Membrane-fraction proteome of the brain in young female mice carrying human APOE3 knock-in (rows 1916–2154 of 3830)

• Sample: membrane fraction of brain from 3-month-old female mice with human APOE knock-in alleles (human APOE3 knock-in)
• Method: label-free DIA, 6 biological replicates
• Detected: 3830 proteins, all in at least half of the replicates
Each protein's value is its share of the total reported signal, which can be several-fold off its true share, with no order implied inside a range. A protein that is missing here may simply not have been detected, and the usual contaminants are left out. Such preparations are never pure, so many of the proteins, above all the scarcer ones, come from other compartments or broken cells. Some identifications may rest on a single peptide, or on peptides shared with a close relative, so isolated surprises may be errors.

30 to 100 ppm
Acad8 (Isobutyryl-CoA dehydrogenase, mitochondrial): annotated in: mitochondrion; Acadsb (Short/branched chain specific acyl-CoA dehydrogenase, mitochondrial): annotated in: mitochondrion; Actl6b (Actin-like protein 6B): annotated in: nucleus; Adam10 (Disintegrin and metalloproteinase domain-containing protein 10): annotated in: cell membrane and Golgi; Adcy9 (Adenylate cyclase type 9): annotated in: cell membrane; Adgrg1 (Adhesion G-protein coupled receptor G1): annotated in: cell membrane and secreted; Adpgk (ADP-dependent glucokinase): annotated in: secreted; Agap1 (Arf-GAP with GTPase, ANK repeat and PH domain-containing protein 1): annotated in: cytoplasm; Ampd2 (AMP deaminase 2); Ankrd63 (Ankyrin repeat domain-containing protein 63); Appl1 (DCC-interacting protein 13-alpha): annotated in: early endosome membrane and nucleus; Araf (Serine/threonine-protein kinase A-Raf); Arhgap23 (Rho GTPase-activating protein 23); Arhgef33 (Rho guanine nucleotide exchange factor 33); Atcay (Caytaxin): annotated in: cell projection and axon; Atp2a3 (Sarcoplasmic/endoplasmic reticulum calcium ATPase 3): annotated in: endoplasmic reticulum and sarcoplasmic reticulum membrane; Banf1 (Barrier-to-autointegration factor): annotated in: nucleus and chromosome; Begain (Brain-enriched guanylate kinase-associated protein): annotated in: cytoplasm and membrane; Bpnt1 (3'(2'),5'-bisphosphate nucleotidase 1); Bri3bp (BRI3-binding protein): annotated in: mitochondrion; Btbd8 (BTB/POZ domain-containing protein 8): annotated in: cell projection and axon; C1qa (Complement C1q subcomponent subunit A): annotated in: secreted and cell surface; C1qc (Complement C1q subcomponent subunit C): annotated in: secreted and cell surface.
Calcoco1 (Calcium-binding and coiled-coil domain-containing protein 1): annotated in: cytoplasm and nucleus; Capn5 (Calpain-5); Cat (Catalase): annotated in: peroxisome; Cbr3 (Carbonyl reductase [NADPH] 3): annotated in: cytoplasm; Cbx3 (Chromobox protein homolog 3): annotated in: nucleus; Cdc42bpb (Serine/threonine-protein kinase MRCK beta): annotated in: cytoplasm and cell membrane; Cdc42ep4 (Cdc42 effector protein 4): annotated in: endomembrane system and cytoplasm; Cdkl5 (Cyclin-dependent kinase-like 5): annotated in: nucleus and cytoplasm; Celsr2 (Cadherin EGF LAG seven-pass G-type receptor 2): annotated in: cell membrane; Cers1 (Ceramide synthase 1): annotated in: endoplasmic reticulum; Cfl2 (Cofilin-2): annotated in: nucleus and cytoplasm; Cirbp (Cold-inducible RNA-binding protein): annotated in: nucleus and nucleoplasm; Col5a1 (Collagen alpha-1(V) chain): annotated in: secreted and extracellular space; Col6a2 (Collagen alpha-2(VI) chain): annotated in: secreted and extracellular space; Comt (Catechol O-methyltransferase): annotated in: cytoplasm and cell membrane; Cops2 (COP9 signalosome complex subunit 2): annotated in: cytoplasm and nucleus; Cops3 (COP9 signalosome complex subunit 3): annotated in: cytoplasm and nucleus; Cops7a (COP9 signalosome complex subunit 7a): annotated in: cytoplasm and nucleus; Cops8 (COP9 signalosome complex subunit 8): annotated in: cytoplasm and nucleus; Cpsf7 (Cleavage and polyadenylation specificity factor subunit 7): annotated in: nucleus and cytoplasm; Cpt2 (Carnitine O-palmitoyltransferase 2, mitochondrial): annotated in: mitochondrion; Crat (Carnitine O-acetyltransferase): annotated in: endoplasmic reticulum and peroxisome; Crk (Adapter molecule crk): annotated in: cytoplasm and cell membrane.
Csnk1a1 (Casein kinase I isoform alpha): annotated in: cytoplasm and cytoskeleton; Csnk1g3 (Casein kinase I isoform gamma-3): annotated in: cytoplasm; Csnk2a2 (Casein kinase II subunit alpha'): annotated in: nucleus and cytoplasm; Ctsb (Cathepsin B): annotated in: lysosome and melanosome; Cul5 (Cullin-5): annotated in: nucleus; Daam2 (Disheveled-associated activator of morphogenesis 2); Dazap1 (DAZ-associated protein 1): annotated in: cytoplasm and nucleus; Dcakd (Dephospho-CoA kinase domain-containing protein); Dkc1 (H/ACA ribonucleoprotein complex subunit DKC1): annotated in: nucleus and nucleolus; Dnajb11 (DnaJ homolog subfamily B member 11): annotated in: endoplasmic reticulum; Drg1 (Developmentally-regulated GTP-binding protein 1): annotated in: nucleus and cytoplasm; Dusp3 (Dual specificity protein phosphatase 3): annotated in: nucleus and cytoplasm; Eftud2 (116 kDa U5 small nuclear ribonucleoprotein component): annotated in: nucleus; Eif3a (Eukaryotic translation initiation factor 3 subunit A): annotated in: cytoplasm and cytoskeleton; Eif3c (Eukaryotic translation initiation factor 3 subunit C): annotated in: cytoplasm; Eif4g2 (Eukaryotic translation initiation factor 4 gamma 2); Emb (Embigin): annotated in: cell membrane and synapse; Emd (Emerin): annotated in: nucleus; Endog (Endonuclease G, mitochondrial): annotated in: mitochondrion; Eprs1 (Bifunctional glutamate/proline--tRNA ligase): annotated in: cytoplasm and cytosol; Ermp1 (Endoplasmic reticulum metallopeptidase 1): annotated in: endoplasmic reticulum; Erp44 (Endoplasmic reticulum resident protein 44): annotated in: endoplasmic reticulum; Esd (S-formylglutathione hydrolase): annotated in: cytoplasm and cytoplasmic vesicle.
Ethe1 (Persulfide dioxygenase ETHE1, mitochondrial): annotated in: cytoplasm and nucleus; Exoc5 (Exocyst complex component 5): annotated in: cytoplasm and midbody; Exoc6b (Exocyst complex component 6B); Ezr (Ezrin): annotated in: apical cell membrane and cell projection; Fabp3 (Fatty acid-binding protein, heart): annotated in: cytoplasm; Farsa (Phenylalanine--tRNA ligase alpha subunit): annotated in: cytoplasm; Folh1 (Glutamate carboxypeptidase 2): annotated in: cell membrane; Frrs1l (DOMON domain-containing protein FRRS1L): annotated in: cell membrane and synapse; Gaa (Lysosomal alpha-glucosidase): annotated in: lysosome; Gatd1 (Glutamine amidotransferase-like class 1 domain-containing protein 1): annotated in: secreted and early endosome; Gde1 (Glycerophosphodiester phosphodiesterase 1): annotated in: cell membrane and cytoplasmic vesicle membrane; Gfm1 (Elongation factor G, mitochondrial): annotated in: mitochondrion; Grb2 (Growth factor receptor-bound protein 2): annotated in: nucleus and cytoplasm; Gstk1 (Glutathione S-transferase kappa 1): annotated in: mitochondrion; Gsto1 (Glutathione S-transferase omega-1): annotated in: cytoplasm and cytosol; Hdlbp (Vigilin): annotated in: cytoplasm and nucleus; Hectd3 (E3 ubiquitin-protein ligase HECTD3): annotated in: cytoplasm and perinuclear region; Hip1r (Huntingtin-interacting protein 1-related protein): annotated in: cytoplasm and perinuclear region; Hnrnpll (Heterogeneous nuclear ribonucleoprotein L-like); Idh1 (Isocitrate dehydrogenase [NADP] cytoplasmic): annotated in: cytoplasm and cytosol; Ilk (Scaffold protein ILK): annotated in: cell junction and focal adhesion; Ipo5 (Importin-5): annotated in: cytoplasm and nucleus; Isca1 (Iron-sulfur cluster assembly 1 homolog, mitochondrial): annotated in: mitochondrion.
Isca2 (Iron-sulfur cluster assembly 2 homolog, mitochondrial): annotated in: mitochondrion; Itgav (Integrin alpha-V): annotated in: cell membrane and cell junction; Kcnab1 (Voltage-gated potassium channel subunit beta-1): annotated in: cytoplasm and membrane; Kcnc1 (Voltage-gated potassium channel KCNC1): annotated in: cell membrane and cell projection; Kcnq2 (Potassium voltage-gated channel subfamily KQT member 2): annotated in: cell membrane; Kndc1 (Kinase non-catalytic C-lobe domain-containing protein 1): annotated in: cell projection and dendrite; L2hgdh (L-2-hydroxyglutarate dehydrogenase, mitochondrial): annotated in: mitochondrion; Lamtor5 (Ragulator complex protein LAMTOR5): annotated in: lysosome and cytoplasm; Lemd3 (Inner nuclear membrane protein Man1): annotated in: nucleus; Lpcat4 (Lysophospholipid acyltransferase LPCAT4): annotated in: endoplasmic reticulum; Lrrc8a (Volume-regulated anion channel subunit LRRC8A): annotated in: cell membrane and lysosome; Lsm4 (U6 snRNA-associated Sm-like protein LSm4): annotated in: nucleus; Magi2 (Membrane-associated guanylate kinase, WW and PDZ domain-containing protein 2): annotated in: cytoplasm and late endosome; Maip1 (m-AAA protease-interacting protein 1, mitochondrial): annotated in: mitochondrion; Manf (Mesencephalic astrocyte-derived neurotrophic factor): annotated in: secreted and endoplasmic reticulum; Map2k4 (Dual specificity mitogen-activated protein kinase kinase 4): annotated in: cytoplasm and nucleus; Map7d2 (MAP7 domain-containing protein 2): annotated in: cytoplasm and cytoskeleton; Mapre1 (Microtubule-associated protein RP/EB family member 1): annotated in: cytoplasm and cytoskeleton; Mapre2 (Microtubule-associated protein RP/EB family member 2): annotated in: cytoplasm and cytoskeleton; Mcam (Cell surface glycoprotein MUC18): annotated in: membrane; Mical3 ([F-actin]-monooxygenase MICAL3): annotated in: cytoplasm and cell cortex; Mindy1 (Ubiquitin carboxyl-terminal hydrolase MINDY-1); Mlip (Muscular LMNA-interacting protein): annotated in: nucleus and pml body.
Mprip (Myosin phosphatase Rho-interacting protein): annotated in: cytoplasm and cytoskeleton; Mpst (3-mercaptopyruvate sulfurtransferase): annotated in: cytoplasm and mitochondrion; Mrpl4 (Large ribosomal subunit protein uL4m): annotated in: mitochondrion; Mrpl41 (Large ribosomal subunit protein mL41): annotated in: mitochondrion; Mtmr2 (Phosphatidylinositol-3,5-bisphosphate 3-phosphatase MTMR2): annotated in: cytoplasm and early endosome membrane; Myo1c (Unconventional myosin-Ic): annotated in: cytoplasm and nucleus; Myo5b (Unconventional myosin-Vb): annotated in: cytoplasm; Naca (Nascent polypeptide-associated complex subunit alpha, muscle-specific form): annotated in: cytoplasm and nucleus; Nadk2 (NAD kinase 2, mitochondrial): annotated in: mitochondrion; Naxd (ATP-dependent (S)-NAD(P)H-hydrate dehydratase): annotated in: mitochondrion; Nck2 (Cytoplasmic protein NCK2): annotated in: cytoplasm and endoplasmic reticulum; Ndufaf4 (NADH dehydrogenase [ubiquinone] 1 alpha subcomplex assembly factor 4): annotated in: mitochondrion and membrane; Nherf2 (Na(+)/H(+) exchange regulatory cofactor NHE-RF2): annotated in: endomembrane system and nucleus; Nif3l1 (NIF3-like protein 1): annotated in: cytoplasm and nucleus; Nme3 (Nucleoside diphosphate kinase 3): annotated in: mitochondrion and cytoplasm; Nolc1 (Nucleolar and coiled-body phosphoprotein 1): annotated in: nucleus and nucleolus; Nova1 (RNA-binding protein Nova-1): annotated in: nucleus; Osbp (Oxysterol-binding protein 1): annotated in: cytoplasm and cytosol; Pafah1b3 (Platelet-activating factor acetylhydrolase IB subunit alpha1): annotated in: cytoplasm; Paics (Bifunctional phosphoribosylaminoimidazole carboxylase/phosphoribosylaminoimidazole succinocarboxamide synthetase); Pcdhga4 (Protocadherin gamma-A4): annotated in: cell membrane; Pdcd10 (Programmed cell death protein 10): annotated in: cytoplasm and Golgi; Pdpk1 (3-phosphoinositide-dependent protein kinase 1): annotated in: cytoplasm and nucleus.
Pdpr (Pyruvate dehydrogenase phosphatase regulatory subunit, mitochondrial): annotated in: mitochondrion; Pgs1 (CDP-diacylglycerol--glycerol-3-phosphate 3-phosphatidyltransferase, mitochondrial): annotated in: mitochondrion; Plcl2 (Inactive phospholipase C-like protein 2): annotated in: cytoplasm; Plgrkt (Plasminogen receptor (KT)): annotated in: cell membrane; Plpbp (Pyridoxal phosphate homeostasis protein); Pls3 (Plastin-3): annotated in: cytoplasm; Plxna2 (Plexin-A2): annotated in: cell membrane; Plxnb1 (Plexin-B1): annotated in: cell membrane; Pmpcb (Mitochondrial-processing peptidase subunit beta): annotated in: mitochondrion; Pomgnt2 (Protein O-linked-mannose beta-1,4-N-acetylglucosaminyltransferase 2): annotated in: endoplasmic reticulum; Ppa1 (Inorganic pyrophosphatase): annotated in: cytoplasm; Ppp2r1b (Serine/threonine-protein phosphatase 2A 65 kDa regulatory subunit A beta isoform); Prickle2 (Prickle-like protein 2): annotated in: nucleus; Psma5 (Proteasome subunit alpha type-5): annotated in: cytoplasm and nucleus; Psmb5 (Proteasome subunit beta type-5): annotated in: cytoplasm and nucleus; Psmc2 (26S proteasome regulatory subunit 7): annotated in: cytoplasm; Psmd11 (26S proteasome non-ATPase regulatory subunit 11); Psmd6 (26S proteasome non-ATPase regulatory subunit 6); Psmd8 (26S proteasome non-ATPase regulatory subunit 8); Ptp4a1 (Protein tyrosine phosphatase type IVA 1): annotated in: cell membrane and early endosome; Ptpn5 (Tyrosine-protein phosphatase non-receptor type 5): annotated in: endoplasmic reticulum and cytoplasm; Ptprn2 (Receptor-type tyrosine-protein phosphatase N2): annotated in: cytoplasmic vesicle and secretory vesicle membrane; Ptrh2 (Peptidyl-tRNA hydrolase 2, mitochondrial): annotated in: mitochondrion.
Pygl (Glycogen phosphorylase, liver form): annotated in: cytoplasm and cytosol; Rab33b (Ras-related protein Rab-33B): annotated in: Golgi and preautophagosomal structure membrane; Rab9a (Ras-related protein Rab-9A): annotated in: cell membrane and endoplasmic reticulum; Ralb (Ras-related protein Ral-B): annotated in: cell membrane and midbody; Ranbp2 (E3 SUMO-protein ligase RanBP2): annotated in: nucleus and nuclear pore complex; Rap1gap (Rap1 GTPase-activating protein 1): annotated in: Golgi; Rasgrf1 (Ras-specific guanine nucleotide-releasing factor 1); Rasgrp2 (RAS guanyl-releasing protein 2): annotated in: cytoplasm and cytosol; Rbbp4 (Histone-binding protein RBBP4): annotated in: nucleus and chromosome; Rbm25 (RNA-binding protein 25): annotated in: nucleus and cytoplasm; Rbm8a (RNA-binding protein 8A): annotated in: nucleus and cytoplasm; Rcc1 (Regulator of chromosome condensation): annotated in: nucleus and chromosome; Rcn2 (Reticulocalbin-2): annotated in: endoplasmic reticulum; Reep1 (Receptor expression-enhancing protein 1): annotated in: membrane and mitochondrion; Rnps1 (RNA-binding protein with serine-rich domain 1): annotated in: nucleus and cytoplasm; Rptor (Regulatory-associated protein of mTOR): annotated in: cytoplasm and lysosome; Rraga (Ras-related GTP-binding protein A): annotated in: cytoplasm and nucleus; Sacs (Sacsin): annotated in: cytoplasm; Scamp4 (Secretory carrier-associated membrane protein 4): annotated in: membrane; Scn4a (Sodium channel protein type 4 subunit alpha): annotated in: cell membrane; Scyl2 (SCY1-like protein 2): annotated in: cytoplasmic vesicle and clathrin-coated vesicle; Sdcbp (Syntenin-1): annotated in: cell junction and focal adhesion; Sema7a (Semaphorin-7A): annotated in: cell membrane.
Set (Protein SET): annotated in: cytoplasm and cytosol; Sf3b1 (Splicing factor 3B subunit 1): annotated in: nucleus; Sh3gl1 (Endophilin-A2): annotated in: cytoplasm and early endosome membrane; Sik3 (Serine/threonine-protein kinase SIK3): annotated in: cytoplasm; Slc22a23 (Solute carrier family 22 member 23): annotated in: membrane; Slc24a4 (Sodium/potassium/calcium exchanger 4): annotated in: cell membrane and cytoplasm; Slc39a10 (Zinc transporter ZIP10): annotated in: cell membrane and apical cell membrane; Slc6a7 (Sodium-dependent proline transporter): annotated in: synaptic cell membrane; Smarca5 (SWI/SNF-related matrix-associated actin-dependent regulator of chromatin subfamily A member 5): annotated in: nucleus and chromosome; Smarcc2 (SWI/SNF complex subunit SMARCC2): annotated in: nucleus; Smpd3 (Sphingomyelin phosphodiesterase 3): annotated in: Golgi and cell membrane; Snap29 (Synaptosomal-associated protein 29): annotated in: cytoplasm and Golgi; Snph (Syntaphilin): annotated in: membrane and synapse; Snx4 (Sorting nexin-4): annotated in: early endosome and early endosome membrane; Spire1 (Protein spire homolog 1): annotated in: cytoplasm and cytoskeleton; Srgap2 (SLIT-ROBO Rho GTPase-activating protein 2): annotated in: cell membrane and cell projection; Srrm2 (Serine/arginine repetitive matrix protein 2): annotated in: nucleus; Ssrp1 (FACT complex subunit SSRP1): annotated in: nucleus and chromosome; Stk39 (STE20/SPS1-related proline-alanine-rich protein kinase): annotated in: cytoplasm and nucleus; Ston2 (Stonin-2): annotated in: cytoplasm and membrane; Strn4 (Striatin-4): annotated in: cytoplasm and membrane; Stt3b (Dolichyl-diphosphooligosaccharide--protein glycosyltransferase subunit STT3B): annotated in: endoplasmic reticulum; Stx2 (Syntaxin-2): annotated in: membrane.
Sub1 (Activated RNA polymerase II transcriptional coactivator p15): annotated in: nucleus; Sugp2 (SURP and G-patch domain-containing protein 2): annotated in: nucleus; Sugt1 (Protein SGT1 homolog): annotated in: cytoplasm and nucleus; Sumo2 (Small ubiquitin-related modifier 2): annotated in: nucleus and pml body; Syt3 (Synaptotagmin-3): annotated in: cell membrane and cytoplasmic vesicle; Thnsl1 (Threonine synthase-like 1); Thop1 (Thimet oligopeptidase): annotated in: cytoplasm; Tln1 (Talin-1): annotated in: cell projection and ruffle membrane; Tmco1 (Calcium load-activated calcium channel): annotated in: endoplasmic reticulum and Golgi; Tmed2 (Transmembrane emp24 domain-containing protein 2): annotated in: cytoplasmic vesicle membrane and cytoplasmic vesicle; Tmem43 (Transmembrane protein 43): annotated in: endoplasmic reticulum and nucleus; Tomm34 (Mitochondrial import receptor subunit TOM34): annotated in: cytoplasm and mitochondrion; Tpbg (Trophoblast glycoprotein): annotated in: cell membrane; Tpp2 (Tripeptidyl-peptidase 2): annotated in: cytoplasm and nucleus; Tppp3 (Tubulin polymerization-promoting protein family member 3): annotated in: cytoplasm and cytoskeleton; Trim46 (Tripartite motif-containing protein 46): annotated in: cell projection and axon; Trmt112 (Multifunctional methyltransferase subunit TRM112-like protein): annotated in: nucleus and nucleoplasm; Tspan9 (Tetraspanin-9): annotated in: membrane; Ttc9b (Tetratricopeptide repeat protein 9B); Ufd1 (Ubiquitin recognition factor in ER-associated degradation protein 1): annotated in: nucleus and cytoplasm; Ugp2 (UTP--glucose-1-phosphate uridylyltransferase): annotated in: cytoplasm; Upf1 (Regulator of nonsense transcripts 1): annotated in: cytoplasm and p-body; Vac14 (Protein VAC14 homolog): annotated in: endosome membrane and microsome membrane.
Vkorc1l1 (Vitamin K epoxide reductase complex subunit 1-like protein 1): annotated in: endoplasmic reticulum; Vps11 (Vacuolar protein sorting-associated protein 11 homolog): annotated in: late endosome membrane and lysosome; Vps28 (Vacuolar protein sorting-associated protein 28 homolog): annotated in: cell membrane and late endosome membrane; Vps53 (Vacuolar protein sorting-associated protein 53 homolog): annotated in: Golgi and endosome membrane; Wdr47 (WD repeat-containing protein 47): annotated in: cytoplasm and cytoskeleton; Xpo7 (Exportin-7): annotated in: cytoplasm and nucleus; Zc2hc1a (Zinc finger C2HC domain-containing protein 1A); Zdhhc5 (Palmitoyltransferase ZDHHC5): annotated in: cell membrane; Znf207 (BUB3-interacting and GLEBS motif-containing protein ZNF207): annotated in: nucleus and chromosome.